## Membrane protein (SCO2900), Streptomyces coelicolor

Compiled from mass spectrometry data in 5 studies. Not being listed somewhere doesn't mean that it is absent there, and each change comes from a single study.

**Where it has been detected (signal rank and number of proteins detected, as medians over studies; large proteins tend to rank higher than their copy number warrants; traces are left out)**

• cultured cells [rank 590 of 1900 (4 studies, 380 to 970)]

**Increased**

• 41 h vs 29 h after inoculation (after vs before phosphate depletion), in mycelium of Streptomyces coelicolor M145 from batch fermentations: 2× (n=3)
• 65 h vs 33 h after inoculation (after vs before phosphate depletion), in mycelium of Streptomyces coelicolor M1152 from batch fermentations: 1.9× (n=3)
• tetracycline (0.25 µg/ml, 2 h) vs untreated, in wild type, in 70S ribosome fractions from wild-type Streptomyces coelicolor A3(2) cells: 1.9× (n=4)

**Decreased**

• strain 2H1I vs wild type, in Streptomyces coelicolor colonies grown on SFM agar: 1.8× (n=3)
• strain 9H1A vs wild type, in Streptomyces coelicolor colonies grown on SFM agar: 2.5× (n=3)